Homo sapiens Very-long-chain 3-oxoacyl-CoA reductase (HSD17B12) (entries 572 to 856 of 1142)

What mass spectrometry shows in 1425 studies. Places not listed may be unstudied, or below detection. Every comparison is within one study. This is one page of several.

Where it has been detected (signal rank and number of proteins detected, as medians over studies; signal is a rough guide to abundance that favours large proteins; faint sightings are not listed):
bone marrow mesenchymal progenitor cells; #1100 of 3500 (1 study)
pericytes (Homo sapiens with Human immunodeficiency virus 1 with Severe acute respiratory syndrome coronavirus 2); #1600 of 6500 (1 study)
pleura; #1400 of 5500 (1 study)
1BR3-hTERT cells; #1700 of 7400 (1 study)
metastatic tumor; #890 of 2100 (1 study)
cultured adipocytes; #1500 of 6000 (1 study)
HFFF-TERT fibroblasts (Homo sapiens with Human betaherpesvirus 5); #1600 of 7000 (2 studies, 1000 to 2300)
RD cells (Homo sapiens with Enterovirus A71); #1000 of 2600 (1 study)
dentate gyrus; #1400 of 4900 (1 study)
sperm; #1400 of 5000 (5 studies, 980 to 2300)
triple-negative breast cancer cells; #930 of 2300 (1 study)
pluripotent stem cell-derived neurons; #1300 of 4100 (1 study)
UPMM2 cells; #1100 of 3000 (1 study)
JSQ-3 cells; #1100 of 3300 (1 study)
anus; #1000 of 2600 (1 study)
premotor cortex; #1200 of 3700 (1 study)
HCC827 cells; #1300 of 4500 (2 studies, 560 to 2100)
glomeruli; #1200 of 3800 (2 studies, 1100 to 1400)
OCI-AML5 cells; #1500 of 5900 (1 study)
T2 cells; #1400 of 4700 (1 study)
alveolar type 2 epithelial cells; #1000 of 2600 (1 study)
melanoma; #1700 of 7300 (3 studies, 1300 to 2500)
WPMY-1 cells; #1100 of 3100 (1 study)
HEL92.1.7 cells; #1500 of 5800 (1 study)
testis; #1300 of 3900 (2 studies, 820 to 1700)
nasal mucosa; #1300 of 4000 (1 study)
glomerulus; #880 of 1800 (4 studies, 630 to 1200)
MDA-MB-231-LM2 cells; #1500 of 5600 (1 study)
Huh7 xenograft tumor (Homo sapiens with Mus musculus); #1400 of 4400 (1 study)
perirhinal cortex; #1500 of 4900 (1 study)
soleus muscle; #1400 of 4700 (2 studies, 730 to 2100)
hippocampus; #1300 of 4100 (4 studies, 1100 to 1500)
metastatic pancreatic ductal adenocarcinoma tumor; #1700 of 7000 (1 study)
NCH82 cells; #1100 of 2600 (1 study)
lymphoma cell lines; #2000 of 9100 (1 study)
bronchial epithelial cells (Homo sapiens with Severe acute respiratory syndrome coronavirus 2); #1500 of 5400 (1 study)
OCI-AML2 cells; #1500 of 5200 (2 studies, 1200 to 1900)
NIH:OVCAR-3 cells; #1500 of 4900 (1 study)
skeletal muscle fibers; #900 of 1800 (3 studies, 870 to 1100)
CD4+CCR6+ T cells; #1500 of 5000 (1 study)
HBEC3-KT cells; #1400 of 4600 (1 study)
right ventricle myocardium; #1100 of 2600 (1 study)
NALM-6 cells; #1900 of 8100 (1 study)
sputum; #1000 of 2200 (2 studies, 860 to 1200)
cortical neurons; #990 of 2200 (1 study)
EBC-1 cells; #1500 of 5000 (2 studies, 1300 to 1700)
SNU-C5 cells; #1900 of 8000 (1 study)
olfactory bulb; #1200 of 3000 (2 studies, 640 to 1700)
myotubes; #1100 of 2500 (3 studies, 570 to 1200)
meninges; #1100 of 2800 (2 studies, 580 to 1700)
CA1 region of hippocampus; #1600 of 5300 (1 study)
pericytes (Homo sapiens with Severe acute respiratory syndrome coronavirus 2); #1700 of 6500 (1 study)
cancer-associated fibroblasts; #1800 of 6700 (2 studies, 1500 to 2100)
stratum corneum; #1300 of 3500 (1 study)
B-ALL cells; #920 of 1800 (1 study)
glioblastoma tumor; #1200 of 3100 (1 study)
breast tumor; #1400 of 4100 (7 studies, 940 to 2300)
subcutaneous adipose tissue; #1400 of 3900 (3 studies, 660 to 2400)
LNCaP cells; #1700 of 6000 (7 studies, 680 to 2000)
NCI-H2030 cells; #1600 of 5600 (2 studies, 1500 to 1700)
HEL cells; #1600 of 5500 (1 study)
brainstem organoids; #1200 of 3000 (1 study)
bronchial epithelial cells (Homo sapiens with Severe acute respiratory syndrome-related coronavirus); #1600 of 5400 (1 study)
BT40 cells; #1500 of 4600 (1 study)
cartilage chondrocytes; #1200 of 3100 (1 study)
double-positive cells; #1700 of 5800 (1 study)
B cells; #1500 of 4400 (2 studies, 1300 to 1600)
MCF-7 cells; #1600 of 5400 (24 studies, middle half 1500 to 2200)
BJ-5ta cells; #1800 of 6400 (1 study)
intervertebral disc (Homo sapiens with Mycobacterium tuberculosis); #830 of 1400 (1 study)
decidua; #970 of 1900 (1 study)
CD8+ T cells; #1200 of 2800 (2 studies, 810 to 1500)
monocytes; #1200 of 2800 (3 studies, 670 to 1400)
neurons; #1700 of 5800 (1 study)
mesangial cells; #1900 of 6800 (1 study)
endometrium; #1400 of 4000 (1 study)
breast cell lines; #1100 of 2300 (1 study)
OCI-AML3 cells; #1500 of 4300 (3 studies, 1100 to 2100)
colon submucosa/wall; #1300 of 3000 (1 study)
lymph node; #1000 of 2000 (1 study)
ascending colon; #1100 of 2300 (1 study)
iPSC-derived skeletal muscle cells; #780 of 1200 (1 study)
amygdala; #950 of 1700 (1 study)
luminal progenitor cells; #1800 of 5800 (1 study)
SIG-M5 cells; #1800 of 5800 (1 study)
NCI-H929 cells; #2100 of 8500 (1 study)
JeKo-1 cells; #1700 of 5500 (1 study)
epithelial cells; #1200 of 2900 (1 study)
T-ALL cells; #1600 of 4800 (2 studies, 1100 to 2100)
TEX cells; #1900 of 6800 (1 study)
Jurkat cells; #1900 of 6300 (14 studies, middle half 1600 to 2700)
skeletal muscle; #1100 of 2300 (14 studies, middle half 880 to 1300)
Burkitt lymphoma tumor; #1600 of 4900 (1 study)
medulloblastoma; #2100 of 7700 (2 studies, 1500 to 2700)
ovarian carcinoma; #1600 of 4400 (1 study)
SNU-387 cells; #1900 of 6300 (2 studies, 1400 to 2400)
tonsil; #1400 of 3600 (2 studies, 820 to 2000)
H4 neuroglioma cells; #1400 of 3500 (1 study)
tear fluid; #1400 of 3200 (2 studies, 1100 to 1600)
adipose-derived stem cells; #1300 of 3100 (1 study)
lung alveoli; #980 of 1700 (1 study)
MCF7-TR cells; #860 of 1300 (1 study)
H1688 cells; #1100 of 2200 (1 study)
myoblasts; #1200 of 2700 (2 studies, 950 to 1500)
RT-112 cells; #1200 of 2600 (1 study)
skull bone marrow; #1600 of 4300 (1 study)
SUP-T1 cells; #1300 of 2700 (2 studies, 980 to 1500)
HD-MB03 cells; #1600 of 4300 (2 studies, 1400 to 1800)
U2OS cells; #1800 of 5200 (18 studies, middle half 1300 to 2200)
aortic smooth muscle cells; #1800 of 5300 (1 study)
143B cells; #1600 of 4500 (1 study)
intervertebral disc; #910 of 1400 (1 study)
HFE cells; #1000 of 1700 (1 study)
LN-18 cells; #1200 of 2300 (1 study)
myoblasts (Homo sapiens with Zika virus); #1400 of 3300 (1 study)
fibroblasts (Homo sapiens with Murine respirovirus); #2100 of 7300 (1 study)
iPSC-derived podocytes; #1500 of 3400 (1 study)
ACH-3P cells; #1300 of 2600 (1 study)
NCI-H1650 cells; #1400 of 3300 (1 study)
LUHMES cells; #1700 of 4700 (2 studies, 1400 to 2000)
Huh7 cells (Homo sapiens with Zika virus); #1100 of 1800 (1 study)
Ishikawa cells; #1900 of 5400 (2 studies, 1300 to 2400)
dental pulp stem cells; #1700 of 4400 (1 study)
H1299 cells; #2200 of 7300 (3 studies, 1500 to 2500)
pancreatic tumor stroma; #1100 of 1900 (1 study)
sensorimotor cortex; #1400 of 3200 (1 study)
OVSAHO cells; #1800 of 5000 (1 study)
H9 embryonic stem cells; #1700 of 4600 (1 study)
VM-Cub-1 cells; #1300 of 2400 (1 study)
KURAMOCHI cells; #1800 of 5100 (1 study)
CHME3 cells; #1600 of 3800 (1 study)
BT12 cells; #1200 of 2400 (1 study)
K562 cells; #2100 of 6500 (16 studies, middle half 1800 to 2600)
DKFZ-BT66 cells; #2000 of 5700 (1 study)
aortic valve; #1600 of 3800 (1 study)
UM-UC-3 cells; #1700 of 4100 (2 studies, 1500 to 1800)
tumor; #2100 of 6200 (1 study)
Mast97 cells; #2400 of 8700 (1 study)
motor cortex; #1400 of 3000 (1 study)
small airway; #1300 of 2600 (1 study)
Huh7 cells (Homo sapiens with Poliovirus); #1100 of 1800 (1 study)
urothelial cells; #2300 of 7500 (1 study)
H460 cells; #1800 of 4800 (2 studies, 960 to 2700)
Hs 766T cells; #1400 of 2700 (1 study)
NLF cells; #1600 of 3600 (1 study)
urothelial cells (Homo sapiens with BK polyomavirus); #2300 of 7500 (1 study)
T cells; #1700 of 4200 (6 studies, 920 to 2800)
HaCaT cells (Homo sapiens with Human alphaherpesvirus 1); #2000 of 5800 (1 study)
placenta; #1400 of 2500 (1 study)
pancreatic neuroendocrine neoplasm; #2300 of 7000 (1 study)
skull; #1800 of 4200 (2 studies, 1200 to 2300)
CFPAC-1 cells; #1300 of 2300 (1 study)
ACHN cells; #1600 of 3400 (1 study)
MOLT-4 cells; #2100 of 5600 (2 studies, 1400 to 2700)
CD3+ T cells; #1500 of 3100 (1 study)
circulating osteoprogenitor cells; #1500 of 2900 (1 study)
PEER cells; #1600 of 3400 (1 study)
naive T cells; #2100 of 5400 (1 study)
conventional CD4+ T cells; #1500 of 3000 (1 study)
H1975 cells; #1600 of 3000 (1 study)
SUIT-2 cells; #1400 of 2500 (1 study)
semen; #1200 of 1800 (1 study)
stem cell-derived islets; #2000 of 4700 (1 study)
MOLT-16 cells; #1700 of 3400 (1 study)
CD8+ T cell clones; #1500 of 2800 (1 study)
HPDE cells; #1400 of 2500 (1 study)
DU145 cells; #2300 of 6200 (2 studies, 1500 to 3000)
middle temporal gyrus; #1600 of 3200 (1 study)
iPSC-derived cardioids; #1900 of 4600 (1 study)
type 2 skeletal muscle fibers; #1300 of 1900 (1 study)
PC-3 and PC-3M cells; #1500 of 2600 (1 study)
ECRF24 cells; #1700 of 3300 (1 study)
hESC-derived organoids; #2500 of 7200 (1 study)
monocyte-derived dendritic cells; #1300 of 2100 (1 study)
HK-2 cells (Homo sapiens with Severe acute respiratory syndrome coronavirus 2); #1900 of 4300 (1 study)
regulatory T cells; #1600 of 3100 (1 study)
KMS-34 cells; #2000 of 4700 (1 study)
memory T cells; #2200 of 5500 (1 study)
D283 Med cells; #2900 of 9600 (1 study)
CaOV3 cells; #2100 of 5000 (1 study)
Caki-1 cells; #1700 of 3400 (1 study)
medulloblastoma tumor; #2700 of 8300 (1 study)
cortical plate; #1500 of 2600 (1 study)
PL45 cells; #1500 of 2500 (1 study)
trigeminal ganglion; #1400 of 2300 (1 study)
gingival crevicular fluid (Homo sapiens with microbial community); #1500 of 2500 (1 study)
KCNR cells; #2800 of 8700 (1 study)
ventricular zone; #1500 of 2600 (1 study)
KBM-7 cells; #2700 of 7500 (1 study)
RPE1 cells; #1700 of 3000 (5 studies, 520 to 1900)
DKFZ-BT40 cells; #2300 of 5600 (1 study)
Expi293F cells; #1800 of 3400 (1 study)
PL-21 cells; #2300 of 5700 (1 study)
bone marrow leukemic blasts; #1400 of 2200 (1 study)
SU-DIPGXIII cells; #1600 of 2600 (1 study)
activated CD4+ T cells; #1800 of 3400 (1 study)
SK-N-SH cells; #1800 of 3300 (1 study)
intestine; #1600 of 2600 (1 study)
ovarian clear cell carcinoma cells; #2500 of 6100 (1 study)
NBL-S cells; #2000 of 3900 (1 study)
HCT-15 cells; #2400 of 5900 (2 studies, 680 to 4200)
SK-N-SH cells (Homo sapiens with West Nile virus); #1800 of 3200 (1 study)
pelvis bone marrow; #2400 of 5500 (1 study)
thymus; #1800 of 3100 (1 study)
SK-N-SH cells (Homo sapiens with Japanese encephalitis virus); #1800 of 3200 (1 study)
CCRF-CEM cells; #1900 of 3600 (1 study)
RPMI-8226 cells; #2500 of 6200 (2 studies, 2300 to 2800)
MEL202 R625G-DEG cells; #2900 of 7900 (1 study)
HPB-ALL cells; #1800 of 3200 (1 study)
neural stem cell spheroids; #1700 of 2600 (1 study)
MAST109 cells; #3100 of 8700 (1 study)
MD55A3 cells; #2900 of 7700 (1 study)
P12-ICHIKAWA cells; #1900 of 3300 (1 study)
induced regulatory T cells; #2000 of 3500 (1 study)
BT-549 cells; #2900 of 7200 (2 studies, 2600 to 3200)
ES-2 cells; #2400 of 4800 (1 study)
esophageal epithelium; #1700 of 2500 (1 study)
SW1710 cells; #1800 of 2500 (1 study)
Caki-2 cells; #2000 of 3300 (1 study)
vertebra bone marrow; #2600 of 5400 (1 study)
MCF7 and T47D cells; #3100 of 7400 (1 study)
OMM2.5 cells; #2100 of 3400 (1 study)
92-1 cells; #2000 of 2900 (1 study)
UPMD2 cells; #2100 of 3200 (1 study)
HMC3 cells; #3400 of 8100 (2 studies, 2800 to 3900)
A2780 cells; #3200 of 7300 (3 studies, 1900 to 5000)
cancer cell lines; #3100 of 6900 (2 studies, 1500 to 4700)
AC16 cells (Homo sapiens with Severe acute respiratory syndrome coronavirus 2); #2500 of 4400 (1 study)
hematopoietic stem cells; #2300 of 3500 (1 study)
epidermis of skin equivalent; #2400 of 3700 (1 study)
HLE-B3 cells; #2700 of 4600 (1 study)
Purkinje cells; #2300 of 3400 (1 study)
imBMEP-A cells; #2400 of 3500 (1 study)
oral squamous cell carcinoma; #2800 of 4600 (1 study)
embryoid bodies; #3500 of 7200 (1 study)
choroid plexus organoids; #3300 of 6300 (1 study)
SK-N-SH cells (Homo sapiens with Severe acute respiratory syndrome coronavirus 2); #2900 of 4600 (1 study)
U937 cells; #3500 of 6400 (3 studies, 2600 to 4300)
VL-17A cells; #3600 of 6100 (1 study)
kidney tubules; #3300 of 5000 (1 study)
IGROV1 cells; #3400 of 5200 (1 study)
renal proximal tubular epithelial cells; #4300 of 7500 (1 study)
renal proximal tubular epithelial cells (Homo sapiens with BK polyomavirus); #4300 of 7500 (1 study)
LM2 cells; #4300 of 7400 (1 study)
U1 cells (Homo sapiens with Human immunodeficiency virus 1); #4100 of 6400 (1 study)
1321N1 cells; #5400 of 11000 (1 study)

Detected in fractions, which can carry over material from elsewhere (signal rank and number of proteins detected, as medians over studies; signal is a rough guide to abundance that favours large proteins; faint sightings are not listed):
cerebral cortex, sarkosyl-insoluble fraction; #13 of 1800 (1 study)
HEK293T cells, REEP5-positive ER membrane vesicles; #32 of 3700 (1 study)
metastatic melanoma tissue, extracellular vesicles; #85 of 6000 (1 study)
glomerulus, cellular fraction; #54 of 2300 (1 study)
RT4 cells, amyloid fraction; #53 of 1300 (1 study)
neuroblastoma xenograft, plasma membrane; #100 of 4300 (1 study)
MIA PaCa-2 cells, cell surface; #59 of 1300 (1 study)
NGP cells, plasma membrane; #130 of 5500 (1 study)
pancreatic stellate cells, cell surface; #78 of 1800 (1 study)
NCCIT cells, membranes; #110 of 3400 (1 study)
adipocytes, mitochondria; #89 of 2000 (1 study)
lung adenocarcinoma cell lines, membranes; #95 of 2200 (1 study)
retinal pigment epithelium, mitochondria-enriched fraction; #130 of 4100 (1 study)
THP-1 macrophages, lipid droplets; #81 of 1600 (1 study)
ARPE-19 cells, late endosomes; #100 of 2400 (1 study)
kidney tubulointerstitium, cellular fraction; #94 of 2000 (1 study)
HT-1197 cells, amyloid fraction; #92 of 1500 (1 study)
liver, microsomes; #160 of 3800 (1 study)
Caco-2 cells, membranes; #140 of 2600 (1 study)
HEK293T cells, SEC61b-positive ER membrane vesicles; #110 of 1700 (1 study)
myoblasts, membranes; #160 of 3000 (1 study)
PNT2 cells, membranes; #160 of 3000 (1 study)
pancreatic cancer cell lines, nucleus; #160 of 2800 (1 study)
glioblastoma cells, mitochondria-associated membranes; #270 of 7500 (1 study)
MM.1S cells, cell surface; #170 of 2900 (1 study)
HEK293T cells, microsomes; #260 of 6400 (1 study)
MRC-5 cells, membranes; #180 of 2800 (1 study)
myeloma plasma cells, cell surface; #150 of 2000 (1 study)
A549 cells, early endosomes (Homo sapiens with Influenza A virus); #290 of 7400 (1 study)
HEK293F cells, microsomes; #210 of 3500 (1 study)
angular gyrus, Sarkosyl-soluble fraction; #240 of 4000 (1 study)
HepG2 cells, mitochondria; #160 of 1700 (1 study)
spinal cord, synaptoneurosomes; #290 of 5500 (1 study)
adipocytes, extracellular vesicles; #120 of 920 (1 study)
Ewing sarcoma xenograft tumors, plasma membrane (Homo sapiens with Mus musculus); #170 of 1800 (1 study)
lung, extracellular vesicles; #170 of 1800 (1 study)
HEK293T cells, mitochondria; #210 of 2800 (2 studies, 140 to 290)
PANC-1 cells, cell surface; #160 of 1400 (1 study)
pancreatic cancer cell lines, cell surface; #260 of 3600 (1 study)